# Staphylococcus aureus SAOUHSC_01969, YtxH domain-containing protein

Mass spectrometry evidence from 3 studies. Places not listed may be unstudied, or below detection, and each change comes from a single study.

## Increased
  Staphylococcus aureus NCTC 8325 bacteria adhered to 3D-printed Ti-6Al-4V ELI surfaces for 8 h; TiO2 nanotube surface vs plain 3D-printed titanium surface: quantified only in TiO2 nanotubes (n=3)

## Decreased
  Staphylococcus aureus USA300 JE2 strains grown in Mueller-Hinton broth; monensin-resistant mutant 2 vs susceptible parent strain: 2.2× (n=2)
  Staphylococcus aureus USA300 JE2 strains grown in Mueller-Hinton broth; monensin-resistant mutant 3 vs susceptible parent strain: 1.4× (n=2)
  Staphylococcus aureus USA300 JE2 strains grown in Mueller-Hinton broth; monensin-resistant mutant 4 vs susceptible parent strain: 2.2× (n=2)

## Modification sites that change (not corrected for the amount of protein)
  T38 phosphorylation (Q2G2T0): Staphylococcus aureus cultures exposed to acidic DMEM; stp deletion vs wild type: 6.7× higher (n=4)